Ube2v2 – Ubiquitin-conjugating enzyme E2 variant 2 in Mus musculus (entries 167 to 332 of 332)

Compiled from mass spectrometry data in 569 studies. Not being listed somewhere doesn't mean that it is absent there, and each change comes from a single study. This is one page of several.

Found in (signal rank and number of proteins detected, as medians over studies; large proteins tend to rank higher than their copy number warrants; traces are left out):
* prefrontal cortex	#2200 of 5600 (4 studies, 710 to 3000)
* lens fiber cells	#1400 of 2400 (1 study)
* N9 microglia	#2400 of 6300 (1 study)
* lung fibroblasts	#2500 of 7100 (1 study)
* J774A.1 cells	#2300 of 5900 (1 study)
* bone marrow-derived macrophages	#2200 of 5600 (8 studies, middle half 2100 to 2600)
* Hoxb8-derived macrophages	#2200 of 5100 (2 studies, 1900 to 2400)
* bone marrow-derived dendritic cells	#1600 of 2900 (2 studies, 1100 to 2100)
* blood progenitor cells	#2700 of 8300 (1 study)
* thalamus	#2800 of 8800 (1 study)
* left ventricle	#2100 of 4900 (3 studies, 1800 to 2300)
* CGR8 cells	#2300 of 6000 (1 study)
* preCFU-E bone marrow progenitors	#2000 of 4400 (1 study)
* cortical astrocytes	#2500 of 6500 (1 study)
* cecum	#2000 of 4200 (1 study)
* neural stem cells	#2000 of 4000 (3 studies, 990 to 3700)
* muscle	#1800 of 3500 (1 study)
* liver sinusoidal endothelial cells	#2500 of 6500 (1 study)
* KP-1 cells	#1900 of 3600 (1 study)
* kidney tubules	#2500 of 6100 (2 studies, 1200 to 3700)
* forebrain	#2200 of 4700 (2 studies, 460 to 3900)
* MPC3 cells	#1600 of 2500 (1 study)
* right atrium	#2400 of 5500 (1 study)
* right ventricle	#2300 of 5000 (2 studies)
* preMegE bone marrow progenitors	#2100 of 4200 (1 study)
* cancer-associated fibroblasts	#2400 of 5500 (1 study)
* retinal progenitor cells	#2300 of 4700 (1 study)
* spleen B cells	#2500 of 5900 (2 studies, 540 to 4500)
* naive CD4+ T cells	#1900 of 3100 (1 study)
* intestinal organoids	#2200 of 4400 (2 studies, 910 to 3600)
* lung neutrophils	#2100 of 3800 (1 study)
* pancreas	#3000 of 7400 (2 studies, 2700 to 3200)
* left atrium	#2600 of 5500 (1 study)
* cultured microglia	#2900 of 7000 (1 study)
* pancreatic beta cells	#1800 of 2700 (2 studies, 480 to 3200)
* tendon	#1900 of 3000 (2 studies, 1400 to 2500)
* Y1 cells	#2100 of 3400 (1 study)
* osteoclasts	#2100 of 3500 (1 study)
* pancreatic islets	#2800 of 5900 (5 studies, 200 to 4800)
* thymus	#3200 of 7900 (2 studies, 3200 to 3300)
* MutuDC cells	#3000 of 6400 (1 study)
* lung tumor	#2600 of 5000 (2 studies, 1600 to 3700)
* glomeruli	#3700 of 9700 (1 study)
* bEnd.3 cells	#2800 of 5300 (2 studies, 2000 to 3500)
* kidney glomerulus	#3600 of 8800 (1 study)
* MEF cells	#2800 of 5100 (1 study)
* somites	#3400 of 7500 (1 study)
* cytotoxic T cells	#3200 of 6600 (5 studies, 3100 to 4300)
* anterior presomitic mesoderm	#3400 of 7500 (1 study)
* sublingual gland	#2500 of 3900 (1 study)
* neuroblastoma tumor	#3700 of 8200 (2 studies, 550 to 6800)
* B16-F10 cells	#3500 of 7400 (1 study)
* cardiac outflow tract	#3200 of 6200 (1 study)
* Neuro-2a cells	#2400 of 3500 (3 studies, 690 to 3200)
* pericytes	#2900 of 5000 (1 study)
* distal colon	#3200 of 6000 (1 study)
* hippocampal neurons	#3600 of 7300 (2 studies, 3200 to 3900)
* posterior presomitic mesoderm	#3600 of 7400 (1 study)
* bone marrow monocytes	#2700 of 4100 (1 study)
* kidney medullary cells	#2700 of 4200 (1 study)
* splenic red pulp macrophages	#3400 of 6400 (1 study)
* mini-oocytes	#3300 of 6000 (1 study)
* submandibular gland	#2700 of 3900 (1 study)
* paw skin	#3600 of 6900 (2 studies, 3400 to 3900)
* ML-1 cells	#3600 of 7000 (1 study)
* cortico-hippocampal neurons	#2700 of 4000 (1 study)
* proximal colon	#3400 of 5900 (1 study)
* Hoxb8 progenitor cells	#3100 of 4800 (1 study)
* brown adipose tissue	#3500 of 6000 (4 studies, 2000 to 5100)
* hematopoietic stem cells	#3200 of 5100 (2 studies, 850 to 5600)
* ileum	#3600 of 6100 (1 study)
* primary neurons	#3400 of 5000 (2 studies, 490 to 6300)
* peritoneal macrophages	#4000 of 6800 (1 study)
* cardiomyocytes	#3700 of 5800 (2 studies, 3600 to 3900)
* subcutaneous adipose tissue	#4900 of 8700 (1 study)
* MH22a cells	#4400 of 6300 (1 study)
* visceral adipose tissue	#5200 of 8700 (1 study)

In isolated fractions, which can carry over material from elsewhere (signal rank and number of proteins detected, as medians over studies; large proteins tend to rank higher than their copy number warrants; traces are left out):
* hippocampus, cytosol	#160 of 7800 (1 study)
* cerebral cortex, cytosol	#170 of 8200 (1 study)
* small intestinal epithelial cells, cytosol	#190 of 4900 (1 study)
* mesothelial cells, cytosol	#190 of 4200 (1 study)
* C2C12 cells, cytoplasm	#270 of 6900 (1 study)
* cerebral cortex, synaptosomes	#310 of 8100 (1 study)
* gonadal white adipocytes, culture medium	#330 of 6900 (1 study)
* hepatic stellate cells, cytosol	#220 of 3100 (1 study)
* blood serum, VLDL	#140 of 960 (1 study)
* hippocampus, synaptosomes	#400 of 5000 (3 studies, 370 to 1000)
* embryonic fibroblasts, culture medium	#300 of 2300 (2 studies, 260 to 330)
* striatum, synaptosomes	#560 of 7800 (1 study)
* brain, membranes	#380 of 2300 (2 studies, 150 to 620)
* bone marrow, membranes	#820 of 8500 (1 study)
* cortical cultures, culture medium (Mus musculus with Human alphaherpesvirus 1)	#450 of 2600 (1 study)
* MIN6 cells, culture medium	#300 of 1100 (1 study)
* brain endothelial cells, culture medium	#420 of 2000 (1 study)
* cerebral cortex, synaptic fraction	#390 of 1700 (1 study)
* cortical cultures, culture medium	#480 of 2500 (1 study)
* T-cell blasts, T-cell immunological synaptosomes	#560 of 3300 (1 study)
* embryonic stem cells, chromatin	#750 of 5400 (2 studies, 550 to 960)
* hippocampus, soluble fraction	#400 of 1500 (1 study)
* striatum, synaptic membranes	#510 of 2400 (1 study)
* lung, extracellular vesicles	#540 of 2600 (1 study)
* mesothelial cells, membranes	#810 of 6000 (1 study)
* brain, synaptoneurosomes	#700 of 4300 (1 study)
* pancreatic cancer cells, culture medium	#620 of 2800 (1 study)
* iKras PDAC cells, OOPS organic phase	#600 of 2600 (1 study)
* brain endothelial cells, extracellular vesicles	#830 of 4900 (1 study)
* kidney, nuclear extract	#1100 of 7200 (1 study)
* brain, mitochondria	#720 of 3100 (1 study)
* synaptosomes	#730 of 3000 (1 study)
* GT1-7 cells, mitochondria	#820 of 3400 (1 study)
* T-cell blasts, exosomes	#830 of 3100 (1 study)
* lung, nuclear extract	#1300 of 7400 (1 study)
* GT1-7 cells, light organelle pellet	#1000 of 3500 (1 study)
* cancer-associated fibroblasts, culture medium	#990 of 3400 (1 study)
* embryonic stem cells, nucleus	#1100 of 4200 (1 study)
* inferior colliculus, synaptosome-enriched P2 fraction	#1200 of 4700 (1 study)
* brain microvessels, microvascular fragments	#1800 of 9100 (1 study)
* stem cells, chromatin	#1300 of 4300 (1 study)
* cortical neuron soma, soma	#1500 of 5800 (1 study)
* small intestinal epithelial cells, membranes	#1600 of 6400 (1 study)
* bone marrow, cytoplasm	#2000 of 8000 (1 study)

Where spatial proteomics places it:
* cytosol	E14TG2a cells
* cytoplasm	liver

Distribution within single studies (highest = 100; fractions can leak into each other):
* left ventricle 100, right atrium 57, right ventricle 54, left atrium 47
* microglia 100, BV-2 cells 29, cultured microglia 27
* brain 100, kidney 52, liver 52
* brain 100, skeletal muscle 95, spleen 77, bone marrow 72, down to liver 27
* dorsal spinal cord 100, sciatic nerve 47, dorsal root ganglion 32, paw skin 20
* fractions of neural stem cells: cytosol 100, whole 66, nucleus 19

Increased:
* Barth syndrome model vs wild type, both given solvent [heart tissue of mice]: quantified only in Barth model (n=3)
* hepatocyte-specific Atg7 knockout vs control [cytoplasmic fraction of livers from 3-month-old C57BL/6 mice]: 1.9×
* valinomycin vs vehicle [mouse NIH-3T3 fibroblasts]: 1.6× (n=3)
* 14-week-old vs 4-week-old females [sciatic nerve of C57BL/6J mice]: 1.5× (n=3)
* proximal tubule megalin deletion vs Cre-negative control, before cardiac arrest and CPR [24 h urine collections from adult LRP2(fl/fl);apoE-Cre mice]: 6.6× (n=2)

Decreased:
* Myc knockout vs control [splenic follicular B cells from mice, sorted and activated in culture with anti-IgM and IL-4 for 24 h]: 2.1× (n=3)
* LPS + IL-4 stimulation vs naive [primary B cells from mouse lymph nodes, activated in culture]: 3.2× (n=3)
* activated vs naive [primary B cells from mouse lymph nodes]: 1.6× (n=3)
* anti-CD40 + IL-4 (40 h) vs naive [B cells purified from lymph nodes of adult C57BL/6 mice]: 1.7× (n=3)
* anti-IgM (40 h) vs naive [B cells purified from lymph nodes of adult C57BL/6 mice]: 2.1× (n=3)
* anti-IgM + anti-CD40 (40 h) vs naive [B cells purified from lymph nodes of adult C57BL/6 mice]: 1.6× (n=3)
* anti-IgM + anti-CD40 + IL-4 (40 h) vs naive [B cells purified from lymph nodes of adult C57BL/6 mice]: 1.7× (n=3)
* anti-IgM + IL-4 (40 h) vs naive [B cells purified from lymph nodes of adult C57BL/6 mice]: 1.5× (n=3)
* Fa2h knockout vs wild type, at 13 months of age [myelin purified from brains of mice]: 1.6× (n=3)
* CYLD-deficient vs wild-type, day 3 of reprogramming [mouse embryonic fibroblasts and early iPSC colonies during reprogramming with Yamanaka factors]: 4× (n=3)
* CYLD-deficient vs wild-type, day 4 of reprogramming [mouse embryonic fibroblasts and early iPSC colonies during reprogramming with Yamanaka factors]: 3.2× (n=3)
* day 4 neutrophils vs day 0 progenitors, control cells [neutrophils differentiated from mouse Hoxb8 cells for 4 days vs mouse Hoxb8 cell-derived progenitors, before differentiation]: 1.9× (n=3)
* high-fat diet-induced obesity vs chow-fed control [inguinal white adipose tissue of adult male C57BL/6J mice]: 2.3× (n=5)
* osmotic stress (sucrose 450 mosm/L, 24 h) vs control medium, both mock transfected [mouse embryonic fibroblast (MEF) cells]: 1.6× (n=5)
* 24 h 2D culture of primary hepatocytes vs whole liver [primary hepatocytes isolated from liver of adult male C57BL/6NTac mice and 2D-cultured vs liver of adult male C57BL/6NTac mice]: 2× (n=8)
* zygotene vs leptotene spermatocytes [sorted male germ cells from mouse testis]: 1.5× (n=3)
* Mov10l1 conditional knockout vs littermate control [testes of adult mice]: 1.6× (n=5)

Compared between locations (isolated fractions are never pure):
* brain capillary fraction vs whole brain lysate [Mus musculus]: 10× lower (n=4)
* isolated brain endothelial cells vs full brain tissue [Mus musculus]: 2.3× lower (n=4)
* cerebellum vs hippocampus, males [Mus musculus synaptic membranes]: quantified only in cerebellum male (n=4)
* dorsal spinal cord vs dorsal root ganglia [Mus musculus]: 3.2× higher (n=6)
* kidney vs brain [Mus musculus]: 1.9× lower (n=2)
* kidney vs liver, ZT4 [Mus musculus nuclear extract]: 3.6× higher (n=3)
* kidney vs liver, ZT7 [Mus musculus nuclear extract]: 3.2× higher (n=3)
* left atrium vs left ventricle [heart tissue of mice]: 2× lower (n=3)
* liver vs brain [Mus musculus]: 1.9× lower (n=2)
* lung vs liver [Mus musculus membranes]: 3.8× lower (n=3)
* lung vs liver, ZT7 [Mus musculus nuclear extract]: 2.3× higher (n=3)
* nucleus vs whole cell input [mouse neural stem cells]: 3.4× lower (n=4)
* nucleus vs cytosol [mouse neural stem cells]: 5.1× lower (n=4)
* TIS vs parental cell lysate [Mus musculus T-cell blasts]: 2.1× higher (n=3)
* TIS vs parental cell lysate [Mus musculus T-cell blasts]: 1.7× higher (n=3)